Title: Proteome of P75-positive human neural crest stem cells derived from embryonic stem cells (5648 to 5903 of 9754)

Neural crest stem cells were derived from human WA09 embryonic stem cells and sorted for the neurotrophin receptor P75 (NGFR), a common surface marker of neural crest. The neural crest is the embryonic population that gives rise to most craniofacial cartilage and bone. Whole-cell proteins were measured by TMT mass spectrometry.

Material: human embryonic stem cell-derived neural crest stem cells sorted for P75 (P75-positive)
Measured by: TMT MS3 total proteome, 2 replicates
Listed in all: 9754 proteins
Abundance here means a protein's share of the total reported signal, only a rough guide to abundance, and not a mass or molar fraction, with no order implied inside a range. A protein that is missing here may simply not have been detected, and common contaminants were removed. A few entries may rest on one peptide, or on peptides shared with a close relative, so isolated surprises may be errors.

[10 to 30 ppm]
ATP-binding cassette sub-family B member 6 (ABCB6) [Q9NP58]
Alpha/beta hydrolase domain-containing protein 17B (ABHD17B) [Q5VST6]
Tyrosine-protein kinase ABL2 (ABL2) [P42684]
Acyl-coenzyme A synthetase ACSM1, mitochondrial (ACSM1) [Q08AH1]
Adenylosuccinate synthetase isozyme 1 (ADSS1) [Q8N142]
Protein argonaute-3 (AGO3) [Q9H9G7]
A-kinase anchor protein 10, mitochondrial (AKAP10) [O43572]
Protein angel homolog 2 (ANGEL2) [Q5VTE6]
Ankyrin repeat domain-containing protein 27 (ANKRD27) [Q96NW4]
AP-3 complex subunit mu-2 (AP3M2) [P53677]
ADP-ribosylation factor-related protein 1 (ARFRP1) [Q13795]
Rho GTPase-activating protein 31 (ARHGAP31) [Q2M1Z3]
E3 ubiquitin-protein ligase ARIH2 (ARIH2) [O95376]
ADP-ribosylation factor-like protein 5B (ARL5B) [Q96KC2]
ADP-ribosylation factor-like protein 6-interacting protein 6 (ARL6IP6) [Q8N6S5]
Arylsulfatase L (ARSL) [P51690]
Isoaspartyl peptidase/L-asparaginase (ASRGL1) [Q7L266]
Sodium/potassium-transporting ATPase subunit beta-2 (ATP1B2) [P14415]
Ataxin-1-like (ATXN1L) [P0C7T5]
BCAS3 microtubule associated cell migration factor (BCAS3) [Q9H6U6]
Mitochondrial chaperone BCS1 (BCS1L) [Q9Y276]
BET1-like protein (BET1L) [Q9NYM9]
Biogenesis of lysosome-related organelles complex 1 subunit 3 (BLOC1S3) [Q6QNY0]
Fanconi anemia group J protein (BRIP1) [Q9BX63]
UPF0696 protein C11orf68 (C11orf68) [Q9H3H3]
Protein C10 (C12orf57) [Q99622]
UPF0690 protein C1orf52 (C1orf52) [Q8N6N3]
Bombesin receptor-activated protein C6orf89 (C6orf89) [Q6UWU4]
UPF0598 protein C8orf82 (C8orf82) [Q6P1X6]
Caskin-2 (CASKIN2) [Q8WXE0]
E3 ubiquitin-protein ligase CBL-B (CBLB) [Q13191]
Coiled-coil domain-containing protein 191 (CCDC191) [Q8NCU4]
Thyroid transcription factor 1-associated protein 26 (CCDC59) [Q9P031]
CD82 antigen (CD82) [P27701]
Cdc42 effector protein 5 (CDC42EP5) [Q6NZY7]
Cell division control protein 45 homolog (CDC45) [O75419]
Cadherin-13 (CDH13) [P55290]
Centrosomal protein of 170 kDa protein B (CEP170B) [Q9Y4F5]
Centrosomal protein of 295 kDa (CEP295) [Q9C0D2]
Centrosomal protein of 78 kDa (CEP78) [Q5JTW2]
Cilia- and flagella-associated protein 43 (CFAP43) [Q8NDM7]
Coiled-coil-helix-coiled-coil-helix domain-containing protein 2 (CHCHD2) [Q9Y6H1]
Chondroitin sulfate synthase 2 (CHPF) [Q8IZ52]
Chondroitin sulfate synthase 1 (CHSY1) [Q86X52]
Cytosolic iron-sulfur assembly component 3 (CIAO3) [Q9H6Q4]
Bis(monoacylglycero)phosphate synthase CLN5 (CLN5) [O75503]
Circadian locomoter output cycles protein kaput (CLOCK) [O15516]
Lipid scramblase CLPTM1L (CLPTM1L) [Q96KA5]
C-Maf-inducing protein (CMIP) [Q8IY22]
CCR4-NOT transcription complex subunit 4 (CNOT4) [O95628]
COMM domain-containing protein 8 (COMMD8) [Q9NX08]
COP9 signalosome complex subunit 7a (COPS7A) [Q9UBW8]
Ubiquinone biosynthesis monooxygenase COQ6, mitochondrial (COQ6) [Q9Y2Z9]
Centrosomal P4.1-associated protein (CPAP) [Q9HC77]
Copine-8 (CPNE8) [Q86YQ8]
Cysteine-rich protein 1 (CRIP1) [P50238]
Cysteine-rich PDZ-binding protein (CRIPT) [Q9P021]
Peroxisomal carnitine O-octanoyltransferase (CROT) [Q9UKG9]
Cartilage acidic protein 1 (CRTAC1) [Q9NQ79]
Casein kinase I isoform gamma-3 (CSNK1G3) [Q9Y6M4]
Collagen triple helix repeat-containing protein 1 (CTHRC1) [Q96CG8]
Copper homeostasis protein cutC homolog (CUTC) [Q9NTM9]
Cytochrome b-245 light chain (CYBA) [P13498]
Cysteine and histidine-rich protein 1 (CYHR1) [Q6ZMK1]
Dapper homolog 3 (DACT3) [Q96B18]
DENN domain-containing protein 1A (DENND1A) [Q8TEH3]
GATOR1 complex protein DEPDC5 (DEPDC5) [O75140]
Desumoylating isopeptidase 1 (DESI1) [Q6ICB0]
Disco-interacting protein 2 homolog A (DIP2A) [Q14689]
Divergent protein kinase domain 2A (DIPK2A) [Q8NDZ4]
Distal membrane-arm assembly complex protein 2 (DMAC2) [Q9NW81]
Dynein axonemal heavy chain 6 (DNAH6) [Q9C0G6]
Denticleless protein homolog (DTL) [Q9NZJ0]
Ephrin-B3 (EFNB3) [Q15768]
Elongator complex protein 6 (ELP6) [Q0PNE2]
Ephrin type-A receptor 5 (EPHA5) [P54756]
Ethanolamine kinase 1 (ETNK1) [Q9HBU6]
Histone-lysine N-methyltransferase EZH1 (EZH1) [Q92800]
Filamin-binding LIM protein 1 (FBLIM1) [Q8WUP2]
Tyrosine-protein kinase Fer (FER) [P16591]
FYVE, RhoGEF and PH domain-containing protein 1 (FGD1) [P98174]
FYVE, RhoGEF and PH domain-containing protein 4 (FGD4) [Q96M96]
Fibroblast growth factor 13 (FGF13) [Q92913]
Filamin A-interacting protein 1-like (FILIP1L) [Q4L180]
Peptidyl-prolyl cis-trans isomerase FKBP11 (FKBP11) [Q9NYL4]
Extracellular matrix organizing protein FRAS1 (FRAS1) [Q86XX4]
GRB2-associated-binding protein 1 (GAB1) [Q13480]
Transcriptional activator GLI3 (GLI3) [P10071]
Guanine nucleotide-binding protein G(I)/G(S)/G(O) subunit gamma-2 (GNG2) [P59768]
Guanine nucleotide-binding protein G(T) subunit gamma-T1 (GNGT1) [P63211]
EKC/KEOPS complex subunit GON7 (GON7) [Q9BXV9]
Golgi reassembly-stacking protein 1 (GORASP1) [Q9BQQ3]
Golgi pH regulator B (GPR89B) [P0CG08]
G-protein-signaling modulator 2 (GPSM2) [P81274]
Probable helicase with zinc finger domain (HELZ) [P42694]
Protein Hook homolog 1 (HOOK1) [Q9UJC3]
Hyccin (HYCC1) [Q9BYI3]
Little elongation complex subunit 2 (ICE2) [Q659A1]
Interferon-induced protein with tetratricopeptide repeats 3 (IFIT3) [O14879]
Inhibitor of nuclear factor kappa-B kinase subunit beta (IKBKB) [O14920]
Immunoglobulin-like domain-containing receptor 2 (ILDR2) [Q71H61]
Inhibitor of growth protein 4 (ING4) [Q9UNL4]
Inositol polyphosphate-4-phosphatase type I A (INPP4A) [Q96PE3]
Phosphatidylinositol 3,4,5-trisphosphate 5-phosphatase 1 (INPP5D) [Q92835]
Iron-responsive element-binding protein 2 (IREB2) [P48200]
Integrin alpha-3 (ITGA3) [P26006]
Kelch repeat and BTB domain-containing protein 11 (KBTBD11) [O94819]
Lysine-specific demethylase 6A (KDM6A) [O15550]
Kelch-like ECH-associated protein 1 (KEAP1) [Q14145]
Kinesin-like protein KIF13A (KIF13A) [Q9H1H9]
Kinesin-like protein KIF3C (KIF3C) [O14782]
Kelch-like protein 23 (KLHL23) [Q8NBE8]
Laminin subunit alpha-3 (LAMA3) [Q16787]
Ragulator complex protein LAMTOR5 (LAMTOR5) [O43504]
Ligand-dependent corepressor (LCOR) [Q96JN0]
Lipid droplet assembly factor 1 (LDAF1) [Q96B96]
Macoilin (MACO1) [Q8N5G2]
ADP-ribose glycohydrolase MACROD1 (MACROD1) [Q9BQ69]
Alpha-mannosidase 2C1 (MAN2C1) [Q9NTJ4]
MAP3K12-binding inhibitory protein 1 (MBIP) [Q9NS73]
MBT domain-containing protein 1 (MBTD1) [Q05BQ5]
Homeobox protein MOX-2 (MEOX2) [P50222]
rRNA N(6)-adenosine-methyltransferase METTL5 (METTL5) [Q9NRN9]
Mis18-binding protein 1 (MIS18BP1) [Q6P0N0]
Matrix metalloproteinase-9 (MMP9) [P14780]
Large ribosomal subunit protein mL55 (MRPL55) [Q7Z7F7]
Small ribosomal subunit protein uS17m (MRPS17) [Q9Y2R5]
E3 ubiquitin-protein ligase MSL2 (MSL2) [Q9HCI7]
Metal-response element-binding transcription factor 2 (MTF2) [Q9Y483]
Phosphatidylinositol-3,5-bisphosphate 3-phosphatase MTMR2 (MTMR2) [Q13614]
Mitochondrial nucleoid-associated protein 1 (MTNAP1) [Q9BSJ5]
Myogenesis-regulating glycosidase (MYORG) [Q6NSJ0]
Alpha-N-acetylglucosaminidase (NAGLU) [P54802]
Nuclear receptor coactivator 1 (NCOA1) [Q15788]
Nuclear factor 1 B-type (NFIB) [O00712]
NF-kappa-B inhibitor beta (NFKBIB) [Q15653]
Nuclear factor related to kappa-B-binding protein (NFRKB) [Q6P4R8]
H/ACA ribonucleoprotein complex subunit 2 (NHP2) [Q9NX24]
NHS-like protein 2 (NHSL2) [Q5HYW2]
Protein NipSnap homolog 3A (NIPSNAP3A) [Q9UFN0]
Nicotinamide N-methyltransferase (NNMT) [P40261]
Neurogenic locus notch homolog protein 1 (NOTCH1) [P46531]
Neurogenic locus notch homolog protein 2 (NOTCH2) [Q04721]
Nuclear receptor-binding protein 2 (NRBP2) [Q9NSY0]
Nuclear exosome regulator NRDE2 (NRDE2) [Q9H7Z3]
E3 SUMO-protein ligase NSE2 (NSMCE2) [Q96MF7]
Non-structural maintenance of chromosomes element 3 homolog (NSMCE3) [Q96MG7]
NTF2-related export protein 1 (NXT1) [Q9UKK6]
Oxysterol-binding protein-related protein 3 (OSBPL3) [Q9H4L5]
P2X purinoceptor 4 (P2RX4) [Q99571]
Proton-activated chloride channel (PACC1) [Q9H813]
Pannexin-1 (PANX1) [Q96RD7]
Presenilin-associated rhomboid-like protein, mitochondrial (PARL) [Q9H300]
Paired box protein Pax-6 (PAX6) [P26367]
Pre-B-cell leukemia transcription factor 2 (PBX2) [P40425]
Protein PET100 homolog, mitochondrial (PET100) [P0DJ07]
Phosphoglycerate mutase 2 (PGAM2) [P15259]
Pleckstrin homology-like domain family B member 2 (PHLDB2) [Q86SQ0]
PH domain leucine-rich repeat-containing protein phosphatase 1 (PHLPP1) [O60346]
Membrane-associated phosphatidylinositol transfer protein 1 (PITPNM1) [O00562]
E3 ubiquitin-protein ligase Praja-2 (PJA2) [O43164]
cAMP-dependent protein kinase inhibitor gamma (PKIG) [Q9Y2B9]
Inactive phospholipase C-like protein 1 (PLCL1) [Q15111]
Pleckstrin homology domain-containing family G member 2 (PLEKHG2) [Q9H7P9]
Paraneoplastic antigen-like protein 8A (PNMA8A) [Q86V59]
Pogo transposable element with KRAB domain (POGK) [Q9P215]
DNA-directed RNA polymerases I, II, and III subunit RPABC2 (POLR2F) [P61218]
DNA-directed RNA polymerase, mitochondrial (POLRMT) [O00411]
Serine/threonine-protein phosphatase 2A 56 kDa regulatory subunit gamma isoform (PPP2R5C) [Q13362]
Protein arginine N-methyltransferase 2 (PRMT2) [P55345]
Serine protease 23 (PRSS23) [O95084]
Purine-rich element-binding protein gamma (PURG) [Q9UJV8]
tRNA pseudouridine(38/39) synthase (PUS3) [Q9BZE2]
Peroxisomal membrane protein 2 (PXMP2) [Q9NR77]
Uncharacterized protein FLJ45252 (Q6ZSR9)
R3H and coiled-coil domain-containing protein 1 (R3HCC1) [Q9Y3T6]
Ras-related protein Rab-12 (RAB12) [Q6IQ22]
Ras-related protein Rab-19 (RAB19) [A4D1S5]
Ras-related protein Rab-27A (RAB27A) [P51159]
Ras-related protein Rab-30 (RAB30) [Q15771]
Ras-related protein Rab-33A (RAB33A) [Q14088]
Ras-related protein Rab-39B (RAB39B) [Q96DA2]
Ras-related protein Rab-43 (RAB43) [Q86YS6]
Helicase ARIP4 (RAD54L2) [Q9Y4B4]
Ran-binding protein 10 (RANBP10) [Q6VN20]
Ran-binding protein 9 (RANBP9) [Q96S59]
Ras GTPase-activating protein nGAP (RASAL2) [Q9UJF2]
Ribokinase (RBKS) [Q9H477]
Reticulocalbin-3 (RCN3) [Q96D15]
Retinol dehydrogenase 10 (RDH10) [Q8IZV5]
DNA repair protein REV1 (REV1) [Q9UBZ9]
RILP-like protein 1 (RILPL1) [Q5EBL4]
E3 ubiquitin-protein transferase RMND5A (RMND5A) [Q9H871]
RING finger protein 17 (RNF17) [Q9BXT8]
Reactive oxygen species modulator 1 (ROMO1) [P60602]
Proto-oncogene tyrosine-protein kinase ROS (ROS1) [P08922]
Ribosomal protein S6 kinase delta-1 (RPS6KC1) [Q96S38]
Ribosomal RNA processing protein 36 homolog (RRP36) [Q96EU6]
NAD(P)H oxidoreductase RTN4IP1, mitochondrial (RTN4IP1) [Q8WWV3]
RWD domain-containing protein 4 (RWDD4) [Q6NW29]
Ryanodine receptor 3 (RYR3) [Q15413]
Signal peptidase complex catalytic subunit SEC11C (SEC11C) [Q9BY50]
Protein adenylyltransferase SelO, mitochondrial (SELENOO) [Q9BVL4]
Semaphorin-4D (SEMA4D) [Q92854]
Sestrin-3 (SESN3) [P58005]
Histone-lysine N-methyltransferase SETD5 (SETD5) [Q9C0A6]
Secreted frizzled-related protein 1 (SFRP1) [Q8N474]
Reduced folate transporter (SLC19A1) [P41440]
Sodium-dependent phosphate transporter 2 (SLC20A2) [Q08357]
Sphingomyelin phosphodiesterase (SMPD1) [P17405]
Small nuclear ribonucleoprotein Sm D3 (SNRPD3) [P62318]
Sorting nexin-14 (SNX14) [Q9Y5W7]
Spermatogenesis-associated protein 20 (SPATA20) [Q8TB22]
Protein spinster homolog 1 (SPNS1) [Q9H2V7]
SRC kinase signaling inhibitor 1 (SRCIN1) [Q9C0H9]
Sterol regulatory element-binding protein 2 (SREBF2) [Q12772]
Alpha-N-acetylgalactosaminide alpha-2,6-sialyltransferase 3 (ST6GALNAC3) [Q8NDV1]
CST complex subunit STN1 (STN1) [Q9H668]
Transcription elongation factor SPT4 (SUPT4H1) [P63272]
Sushi domain-containing protein 5 (SUSD5) [O60279]
T-complex protein 11-like protein 1 (TCP11L1) [Q9NUJ3]
G/T mismatch-specific thymine DNA glycosylase (TDG) [Q13569]
Transcriptional enhancer factor TEF-5 (TEAD3) [Q99594]
Tectonin beta-propeller repeat-containing protein 2 (TECPR2) [O15040]
Protein THEM6 (THEM6) [Q8WUY1]
Thiamine-triphosphatase (THTPA) [Q9BU02]
TLC domain-containing protein 3A (TLCD3A) [Q8TBR7]
Transmembrane protein 132C (TMEM132C) [Q8N3T6]
Transmembrane protein 47 (TMEM47) [Q9BQJ4]
Tensin-2 (TNS2) [Q63HR2]
Torsin-3A (TOR3A) [Q9H497]
E3 ubiquitin-protein ligase TRIM56 (TRIM56) [Q9BRZ2]
E3 ubiquitin-protein ligase TRIM65 (TRIM65) [Q6PJ69]
U5 small nuclear ribonucleoprotein TSSC4 (TSSC4) [Q9Y5U2]
Tetratricopeptide repeat protein 13 (TTC13) [Q8NBP0]
Transcription termination factor 1 (TTF1) [Q15361]
Terminal uridylyltransferase 7 (TUT7) [Q5VYS8]
Thioredoxin reductase 2, mitochondrial (TXNRD2) [Q9NNW7]
Ubiquitin-associated protein 1 (UBAP1) [Q9NZ09]
Uracil phosphoribosyltransferase homolog (UPRT) [Q96BW1]
Ubiquinol-cytochrome c reductase complex assembly factor 1 (UQCC1) [Q9NVA1]
Ubiquitin carboxyl-terminal hydrolase 22 (USP22) [Q9UPT9]
WD repeat-containing protein 55 (WDR55) [Q9H6Y2]
WD and tetratricopeptide repeats protein 1 (WDTC1) [Q8N5D0]
Wee1-like protein kinase (WEE1) [P30291]
WAS/WASL-interacting protein family member 1 (WIPF1) [O43516]
Xanthine dehydrogenase/oxidase (XDH) [P47989]
Exportin-6 (XPO6) [Q96QU8]
Protein YIPF4 (YIPF4) [Q9BSR8]
Protein archease (ZBTB8OS) [Q8IWT0]
Zinc finger C3H1 domain-containing protein (ZFC3H1) [O60293]
Zinc finger protein 62 homolog (ZFP62) [Q8NB50]
Zinc finger protein 277 (ZNF277) [Q9NRM2]
Zinc finger protein 518B (ZNF518B) [Q9C0D4]
Protein ZNRD2 (ZNRD2) [O60232]
Zinc finger and SCAN domain-containing protein 18 (ZSCAN18) [Q8TBC5]